**Danio rerio ADP-ribosylation factor (arf4b)**

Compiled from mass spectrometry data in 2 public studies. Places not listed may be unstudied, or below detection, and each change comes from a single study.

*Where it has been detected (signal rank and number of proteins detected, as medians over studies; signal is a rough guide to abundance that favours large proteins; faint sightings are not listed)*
- PAC2 cells  rank 3700 of 6400 (1 study)

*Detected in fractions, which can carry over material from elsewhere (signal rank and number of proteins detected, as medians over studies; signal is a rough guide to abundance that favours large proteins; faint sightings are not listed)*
- lens, nucleus  rank 140 of 1500 (1 study)
- lens, cortex  rank 270 of 1600 (1 study)

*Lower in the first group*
- day 28 (late stationary phase) vs day 4 (early exponential phase) — zebrafish PAC2 embryonic cell line cultured cells — 1.8-fold (n=3)
- day 18 (early stationary phase) vs day 7 (mid-exponential phase) — zebrafish PAC2 embryonic cell line cultured cells — 2.7-fold (n=3)

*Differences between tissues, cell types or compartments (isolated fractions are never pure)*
- lens nucleus vs lens cortex — lens of adult wild-type AB zebrafish — 1.8-fold higher (n=3)